# TPR5 (At1g56440), Arabidopsis thaliana

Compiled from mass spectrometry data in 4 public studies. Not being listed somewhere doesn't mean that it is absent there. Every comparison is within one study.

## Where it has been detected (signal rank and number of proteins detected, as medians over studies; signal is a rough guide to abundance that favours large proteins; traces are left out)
whole plant — no. 4300 of 10000 (1 study)
seedling — no. 4000 of 5800 (1 study)
seed — no. 4900 of 7800 (1 study)

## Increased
imbibed (48 h) vs after-ripened seeds, monosomal fraction [seeds of Arabidopsis thaliana accession Cvi-0]: 1.8× (n=3)
Cvi-0 vs Col-0, imbibed seeds, monosomal fraction [seeds of Arabidopsis thaliana accession Cvi-0 vs seeds of Arabidopsis thaliana accession Col-0]: 2.7× (n=3)
Cvi-0 vs Col-0, imbibed seeds, polysomal fraction [seeds of Arabidopsis thaliana accession Cvi-0 vs seeds of Arabidopsis thaliana accession Col-0]: 3.8× (n=3)